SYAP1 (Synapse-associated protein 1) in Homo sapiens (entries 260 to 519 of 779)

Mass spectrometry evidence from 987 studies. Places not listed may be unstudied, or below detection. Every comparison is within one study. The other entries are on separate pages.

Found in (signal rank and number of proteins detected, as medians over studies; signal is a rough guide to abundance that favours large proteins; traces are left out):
• keratinocytes  no. 1600 of 4100 (6 studies, 990 to 2600)
• LM2 cells  no. 2200 of 7400 (1 study)
• NCI-H1650 cells  no. 1500 of 3300 (1 study)
• hepatocyte spheroids  no. 1500 of 3700 (1 study)
• bone marrow mesenchymal progenitor cells  no. 1500 of 3500 (1 study)
• colon mucosa  no. 1600 of 3700 (4 studies, 1300 to 1700)
• hepatocyte-like cells  no. 1500 of 3300 (1 study)
• SK-OV-3 cells  no. 1600 of 3900 (5 studies, 520 to 3100)
• DLD-1 cells  no. 1700 of 4200 (8 studies, middle half 1300 to 2100)
• HGEK-16 gingival keratinocytes  no. 1400 of 3100 (1 study)
• PEO1 cells  no. 2000 of 6300 (1 study)
• tumor  no. 2000 of 6200 (1 study)
• RPE1 cells  no. 1600 of 3800 (4 studies, 1300 to 1800)
• HGEK-16 gingival keratinocytes (Homo sapiens with Aggregatibacter aphrophilus with Aggregatibacter actinomycetemcomitans)  no. 1500 of 3300 (1 study)
• colon organoids  no. 1500 of 3300 (3 studies, 1400 to 1900)
• PNT1A cells  no. 1900 of 5300 (1 study)
• RPTEC/TERT1 cells  no. 1500 of 3300 (2 studies)
• AMO-1 cells  no. 1600 of 3900 (2 studies, 1200 to 2100)
• WM-266-4 cells  no. 1300 of 2500 (1 study)
• SW480 cells  no. 2200 of 6700 (8 studies, middle half 1200 to 2500)
• dermal microvascular endothelial cells  no. 2200 of 6700 (2 studies, 1800 to 2500)
• BJ fibroblasts  no. 1300 of 2500 (1 study)
• LNCaP cells  no. 2000 of 6000 (7 studies, 1200 to 3400)
• Ramos cells  no. 1800 of 4500 (5 studies, 1400 to 2300)
• olfactory neuroepithelial cells  no. 1400 of 2900 (1 study)
• Caki-1 cells  no. 1400 of 2800 (2 studies, 1300 to 1500)
• HPDE cells  no. 1300 of 2500 (1 study)
• SK-BR-3 cells  no. 2000 of 5600 (3 studies, 740 to 2000)
• cerebral organoids  no. 2100 of 6500 (6 studies, 1400 to 3300)
• pericytes (Homo sapiens with Human immunodeficiency virus 1 with Severe acute respiratory syndrome coronavirus 2)  no. 2200 of 6500 (1 study)
• AGS cells  no. 2000 of 5300 (3 studies, 1800 to 2600)
• pancreatic tumor  no. 2400 of 7600 (3 studies, 1500 to 2700)
• esophagus  no. 2100 of 5800 (3 studies, 1600 to 3200)
• OCI cells  no. 1400 of 2900 (1 study)
• ovarian tumor  no. 2300 of 7300 (3 studies, 1600 to 3000)
• SK-N-SH cells (Homo sapiens with West Nile virus)  no. 1500 of 3200 (1 study)
• skeletal muscle myotubes  no. 1500 of 3300 (1 study)
• kidney cortex  no. 2100 of 6200 (1 study)
• kidney tubulointerstitium  no. 2200 of 6800 (1 study)
• iPSC-derived midbrain dopaminergic neurons  no. 2200 of 6800 (2 studies, 1700 to 2800)
• cultured cancer cells  no. 2500 of 8300 (1 study)
• adipocytes  no. 1700 of 3700 (2 studies)
• MCF10A cells  no. 2100 of 6000 (8 studies, middle half 1400 to 3000)
• BJ-5ta cells  no. 2200 of 6400 (1 study)
• SK-MEL-2 cells  no. 2200 of 6600 (1 study)
• U937 cells  no. 2000 of 5400 (6 studies, 1200 to 2500)
• HPNE cells  no. 1900 of 4900 (1 study)
• NCI-H2030 cells  no. 2100 of 5600 (2 studies, 2000 to 2100)
• synovial fibroblasts  no. 1800 of 4100 (2 studies, 660 to 2900)
• U2OS cells  no. 2300 of 6700 (12 studies, middle half 1900 to 2600)
• Jurkat cells  no. 2200 of 6500 (14 studies, middle half 1700 to 2900)
• coronary artery endothelial cells  no. 1900 of 4800 (2 studies, 1100 to 2800)
• iPSC-derived neural cells  no. 2500 of 8300 (1 study)
• LP-1 cells  no. 2500 of 8100 (1 study)
• HGEK-16 gingival keratinocytes (Homo sapiens with Aggregatibacter aphrophilus)  no. 1600 of 3300 (1 study)
• cortical organoids  no. 2000 of 4900 (4 studies, 850 to 3000)
• pericytes (Homo sapiens with Severe acute respiratory syndrome coronavirus 2)  no. 2300 of 6500 (1 study)
• KYSE-270 cells  no. 2600 of 8300 (1 study)
• urothelial cells  no. 2500 of 7500 (1 study)
• sperm  no. 2000 of 5000 (3 studies, 1900 to 3900)
• MD55A3 cells  no. 2500 of 7700 (1 study)
• urothelial cells (Homo sapiens with BK polyomavirus)  no. 2500 of 7500 (1 study)
• HFFF2 cells (Homo sapiens with Human betaherpesvirus 5)  no. 2400 of 6800 (1 study)
• intestine  no. 1300 of 2200 (1 study)
• HT-1080 cells  no. 2000 of 5000 (5 studies, 1400 to 3400)
• MM.1S cells  no. 2200 of 5900 (7 studies, 1300 to 3400)
• trophectoderm stem cells  no. 1600 of 3000 (1 study)
• ARPE-19 cells  no. 2300 of 6600 (2 studies, 2300 to 2400)
• mature monocyte-derived dendritic cells (Homo sapiens with human herpesvirus 1)  no. 1800 of 3800 (1 study)
• iPSC-derived dopaminergic neurons  no. 2700 of 8800 (1 study)
• HUVEC  no. 2500 of 7500 (4 studies, 1700 to 3600)
• HFFF2 cells  no. 2400 of 6700 (1 study)
• differentiated neural progenitor cells  no. 2200 of 5900 (1 study)
• MKN cells  no. 1400 of 2200 (1 study)
• low-grade serous ovarian carcinoma cell lines  no. 2200 of 5500 (1 study)
• bone marrow plasma cells  no. 2000 of 4900 (2 studies, 1800 to 2300)
• cancer-associated fibroblasts  no. 2400 of 6700 (2 studies, 1300 to 3500)
• liver spheroids  no. 2300 of 5900 (1 study)
• JHOC-5 cells  no. 2400 of 6900 (2 studies, 1600 to 3300)
• dorsolateral prefrontal cortex  no. 1600 of 2800 (1 study)
• colon  no. 2000 of 4600 (4 studies, 1500 to 2400)
• SK-N-SH cells (Homo sapiens with Japanese encephalitis virus)  no. 1700 of 3200 (1 study)
• HPAC cells  no. 2300 of 6100 (1 study)
• UT-7 cells  no. 2300 of 5900 (1 study)
• cartilage chondrocytes  no. 1600 of 3100 (1 study)
• MM6 cells  no. 2300 of 5900 (1 study)
• BE(2)-C cells  no. 2200 of 5400 (2 studies, 1300 to 3100)
• lentoid bodies  no. 2800 of 8700 (1 study)
• PSN1 cells  no. 2800 of 8900 (1 study)
• Capan-2 cells  no. 2100 of 4900 (1 study)
• Patu-T cells  no. 1600 of 2800 (1 study)
• BxPC-3 cells  no. 1700 of 3400 (2 studies)
• THP-1 macrophages  no. 2200 of 5200 (8 studies, middle half 1800 to 2300)
• SK-N-SH cells  no. 1700 of 3300 (1 study)
• myoblasts  no. 1800 of 3400 (1 study)
• Mono-Mac-6 cells  no. 2300 of 6000 (1 study)
• NLF cells  no. 1800 of 3600 (1 study)
• neural stem cells  no. 2800 of 8400 (2 studies, 2700 to 2900)
• MV4-11 cells  no. 2400 of 6300 (6 studies, 1100 to 3200)
• mature monocyte-derived dendritic cells  no. 1900 of 3800 (1 study)
• H441 cells  no. 2700 of 7700 (2 studies, 2300 to 3100)
• HGEK-16 gingival keratinocytes (Homo sapiens with Aggregatibacter actinomycetemcomitans)  no. 1800 of 3300 (1 study)
• liver endothelial cells  no. 2800 of 8400 (1 study)
• H4 cells  no. 2200 of 5100 (1 study)
• occipital cortex  no. 1900 of 3800 (1 study)
• aortic endothelial cells  no. 2900 of 8600 (1 study)
• iPSC-derived macrophages  no. 2500 of 6400 (2 studies)
• mammary epithelial and breast cancer cell lines  no. 2000 of 4300 (1 study)
• PL-21 cells  no. 2400 of 5700 (1 study)
• RS4;11 cells  no. 2400 of 5800 (1 study)
• HepG2 cells  no. 2600 of 6700 (17 studies, middle half 1600 to 3400)
• NBL-S cells  no. 2000 of 3900 (1 study)
• Hep3B2.1-7 cells  no. 2500 of 6600 (1 study)
• bronchial epithelial cells  no. 2100 of 4600 (2 studies, 2000 to 2300)
• OMM2.5 cells  no. 1800 of 3400 (1 study)
• PLB-985 cells  no. 2400 of 5900 (1 study)
• EBC-1 cells  no. 2200 of 5000 (2 studies, 1400 to 3100)
• myoblasts (Homo sapiens with Zika virus)  no. 1800 of 3300 (1 study)
• 22Rv1 cells  no. 2400 of 5600 (6 studies, 800 to 2900)
• THP-1 cells  no. 2400 of 5500 (10 studies, middle half 1600 to 3000)
• SK-N-BE(2)-C cells  no. 2200 of 4700 (1 study)
• SKM-1 cells  no. 2500 of 6000 (1 study)
• monocyte-derived mature dendritic cells (Homo sapiens with Human alphaherpesvirus 2)  no. 2000 of 3900 (1 study)
• MOLT-4 cells  no. 2400 of 5600 (2 studies, 1600 to 3200)
• rectal cancer  no. 2000 of 4000 (1 study)
• UPMD2 cells  no. 1800 of 3200 (1 study)
• THP-1 macrophages (Homo sapiens with Vaccinia virus)  no. 2700 of 7200 (1 study)
• OE33 cells  no. 2200 of 4600 (2 studies, 860 to 3500)
• HFF-1 cells  no. 2400 of 5400 (3 studies, 2000 to 2900)
• brain endothelial cells  no. 3000 of 8500 (1 study)
• articular chondrocytes  no. 2800 of 7200 (1 study)
• DU145 cells  no. 2600 of 6200 (2 studies, 1800 to 3400)
• lung  no. 2500 of 5800 (5 studies, 1400 to 3300)
• fibroblasts  no. 2700 of 6800 (5 studies, 1900 to 3200)
• UPMM3 cells  no. 1900 of 3200 (1 study)
• monocyte-derived mature dendritic cells  no. 2000 of 3900 (1 study)
• monocyte-derived mature dendritic cells (Homo sapiens with Human alphaherpesvirus 1)  no. 2100 of 3900 (1 study)
• prostate tumor orthograft (Homo sapiens with Mus musculus)  no. 1800 of 3000 (1 study)
• SF188 cells  no. 1700 of 2800 (1 study)
• kidney  no. 1900 of 3200 (3 studies, 1400 to 3600)
• Flp-In T-REx 293 cells  no. 3000 of 8300 (1 study)
• EA.hy926 cells  no. 2900 of 7900 (2 studies, 2500 to 3400)
• astrocytes  no. 2300 of 4800 (2 studies, 1800 to 2800)
• hepatocytes  no. 2000 of 3800 (6 studies, 1600 to 2900)
• diffuse intrinsic pontine glioma cells  no. 2100 of 4100 (1 study)
• A673 cells  no. 2600 of 5900 (2 studies, 2400 to 2700)
• cerebellum  no. 1800 of 2900 (1 study)
• prefrontal cortex  no. 3100 of 8500 (1 study)
• colon submucosa/wall  no. 1800 of 3000 (1 study)
• BeWo b30 cells  no. 2100 of 4000 (1 study)
• pericytes  no. 2700 of 6500 (1 study)
• EGI-1 cells  no. 2600 of 5800 (1 study)
• endothelial colony forming cells  no. 3100 of 8300 (1 study)
• bone marrow mesenchymal stem cells  no. 2500 of 5500 (2 studies, 1900 to 3100)
• induced hepatocytes  no. 2600 of 5900 (1 study)
• monocyte-derived macrophages  no. 2600 of 5700 (6 studies, 1800 to 4200)
• pluripotent stem cells  no. 2500 of 5600 (1 study)
• OCI-AML3 cells  no. 2200 of 4100 (3 studies, 1100 to 3500)
• temporal cortex  no. 2300 of 4800 (2 studies, 2000 to 2700)
• WI-38 cells  no. 1700 of 2500 (1 study)
• TIG-3 cells  no. 2800 of 6700 (1 study)
• SeAx cells  no. 2000 of 3500 (1 study)
• LPS141 cells  no. 2800 of 6600 (1 study)
• iPSC-derived neurons  no. 2600 of 5600 (2 studies, 2500 to 2600)
• CD8+ T cells  no. 1800 of 2900 (1 study)
• NCI-H292 cells  no. 2600 of 6000 (1 study)
• blood outgrowth endothelial cells  no. 3100 of 8300 (1 study)
• choroid plexus organoids  no. 2700 of 6300 (1 study)
• N/TERT keratinocytes  no. 2400 of 4700 (1 study)
• UPMM2 cells  no. 1900 of 3000 (1 study)
• OV231 cells  no. 3000 of 7200 (1 study)
• bone marrow mesenchymal stromal cells  no. 2700 of 5800 (1 study)
• induced neurons  no. 3100 of 7600 (3 studies, 2400 to 4200)
• hepatic stellate cells  no. 2800 of 6400 (1 study)
• adrenal gland  no. 2800 of 6300 (3 studies, 1700 to 2900)
• Hs 766T cells  no. 1800 of 2700 (1 study)
• mature monocyte-derived dendritic cells (Homo sapiens with human herpesvirus 2)  no. 2200 of 3800 (1 study)
• brain organoids (Homo sapiens with Oropouche virus)  no. 2500 of 5200 (1 study)
• SIG-M5 cells  no. 2700 of 5800 (1 study)
• SK-HEP-1 cells  no. 2100 of 3600 (1 study)
• head and neck squamous cell carcinoma tumor  no. 3400 of 9200 (1 study)
• lung endothelial cells  no. 3300 of 8500 (1 study)
• NB4 cells  no. 2800 of 6000 (1 study)
• H226 cells  no. 2000 of 3100 (1 study)
• LUHMES cells  no. 2500 of 4700 (2 studies, 1700 to 3200)
• T cells  no. 2600 of 5300 (2 studies, 2500 to 2700)
• A375R cells  no. 2700 of 5600 (1 study)
• HPAF-II cells  no. 2500 of 4900 (1 study)
• hippocampal graft (Homo sapiens with Mus musculus)  no. 3100 of 7600 (1 study)
• BT40 cells  no. 2500 of 4600 (1 study)
• urothelial tumoroids  no. 2200 of 3800 (1 study)
• HSMM-C3 cells  no. 2300 of 4100 (1 study)
• RPMI-8226 cells  no. 2800 of 6200 (2 studies, 2500 to 3200)
• trophoblast stem cells  no. 2600 of 5200 (2 studies, 1300 to 3900)
• H460 cells  no. 2900 of 6500 (1 study)
• DKFZ-BT66 cells  no. 2700 of 5700 (1 study)
• ML-2 cells  no. 2800 of 5800 (1 study)
• ACHN cells  no. 2100 of 3400 (1 study)
• iPSC-derived astrocytes  no. 2800 of 6100 (2 studies, 2200 to 3500)
• right atrium  no. 2600 of 5200 (2 studies, 2500 to 2800)
• liver  no. 2500 of 4800 (12 studies, middle half 2300 to 2700)
• AsPC-1 cells  no. 2700 of 5300 (2 studies)
• nasal mucosa  no. 2300 of 4000 (1 study)
• MDA-MB-231-LM2 cells  no. 2800 of 5600 (1 study)
• Merkel cell carcinoma xenograft tumor (Homo sapiens with Mus musculus)  no. 3800 of 11000 (1 study)
• CD4+ T cells  no. 3300 of 7700 (2 studies, 3000 to 3600)
• HEL cells  no. 2800 of 5500 (1 study)
• tonsil  no. 2600 of 5000 (1 study)
• astrocytes (Homo sapiens with Severe acute respiratory syndrome coronavirus 2)  no. 2800 of 5600 (1 study)
• JSQ-3 cells  no. 2100 of 3300 (1 study)
• breast tumor  no. 2300 of 3700 (6 studies, 990 to 2700)
• HL-60 cells  no. 2800 of 5500 (4 studies, 1600 to 3800)
• T-ALL cells  no. 3200 of 7500 (1 study)
• skin  no. 2200 of 3600 (2 studies, 2000 to 2500)
• HD-MB03 cells  no. 2500 of 4300 (2 studies, 1800 to 3200)
• RERF-LC-KJ cells  no. 2200 of 3300 (1 study)
• premotor cortex  no. 2300 of 3700 (1 study)
• platelets  no. 2200 of 3500 (4 studies, 2000 to 2600)
• ECRF24 cells  no. 2200 of 3300 (1 study)
• exocrine pancreas parenchyma  no. 2900 of 5900 (1 study)
• brain microvascular endothelial cells  no. 2700 of 5100 (4 studies, 2500 to 3700)
• Huh1 cells  no. 2900 of 5900 (2 studies, 2600 to 3300)
• HepAD38 cells  no. 2500 of 4400 (1 study)
• SK-N-BE(2) cells (Homo sapiens with Human alphaherpesvirus 3)  no. 2900 of 5600 (1 study)
• leukemic stem/progenitor cells  no. 3400 of 7800 (1 study)
• Ewing sarcoma xenograft tumors (Homo sapiens with Mus musculus)  no. 2900 of 5600 (1 study)
• iPSC-derived cardiomyocytes  no. 3100 of 6500 (3 studies, 3100 to 4000)
• liver sinusoidal endothelial cells  no. 3200 of 6800 (1 study)
• SCC61 cells  no. 2200 of 3300 (1 study)
• OKF6/TERT1 cells  no. 2500 of 4100 (1 study)
• ChiPS4 cells  no. 2400 of 3900 (1 study)
• hippocampus  no. 2500 of 4100 (2 studies, 2300 to 2700)
• ERα-CALUX cells  no. 2700 of 4700 (1 study)
• EOL-1 cells  no. 3000 of 5900 (1 study)
• kidney organoids  no. 2300 of 3500 (1 study)
• endothelial cells  no. 2600 of 4300 (1 study)
• left atrium  no. 2900 of 5300 (1 study)
• DKFZ-BT40 cells  no. 3000 of 5600 (1 study)
• QBI-293 cells  no. 3300 of 7000 (1 study)
• CHME3 cells  no. 2500 of 3800 (1 study)
• cerebral cortex  no. 3000 of 5500 (2 studies, 2500 to 3500)
• melanoma  no. 3400 of 7400 (2 studies, 2200 to 4700)
• cardiac endothelial cells  no. 3700 of 8400 (1 study)
• LS174T cells  no. 2800 of 4700 (2 studies, 1600 to 3900)
• myotubes  no. 2800 of 4800 (1 study)
• 451Lu cells  no. 2500 of 4000 (1 study)
• kidney endothelial cells  no. 3700 of 8500 (1 study)
• bile duct  no. 2700 of 4600 (1 study)
• endometrium  no. 2500 of 4000 (1 study)
• OCI-AML2 cells  no. 3000 of 5200 (2 studies, 2900 to 3000)
• CD4+CCR6+ T cells  no. 2900 of 5000 (1 study)
• N/TERT-1 keratinocytes  no. 3400 of 6900 (1 study)
• KM12 cells  no. 3100 of 5500 (2 studies, 2000 to 4100)
• nasal epithelium ALI culture  no. 2700 of 4300 (1 study)
• exocrine pancreas  no. 3200 of 5800 (2 studies, 2600 to 3700)
• pluripotent stem cell-derived neurons  no. 2600 of 4100 (1 study)
• KG-1a cells  no. 3200 of 6000 (1 study)
• stem cell-derived cardiomyocyte aggregates  no. 2600 of 4000 (1 study)
• nasal epithelium ALI culture (Homo sapiens with Severe acute respiratory syndrome coronavirus 2)  no. 2700 of 4300 (1 study)
• VL-17A cells  no. 3300 of 6100 (1 study)